chmp4ba charged multivesicular body protein 4B, Danio rerio [ENSDARP00000017897]

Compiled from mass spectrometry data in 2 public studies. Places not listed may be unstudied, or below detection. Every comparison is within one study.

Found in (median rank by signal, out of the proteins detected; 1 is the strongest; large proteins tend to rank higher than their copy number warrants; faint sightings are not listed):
atrium  #1600 of 5300 (1 study)
ventricle  #1700 of 5000 (1 study)
larva  #2200 of 6000 (1 study)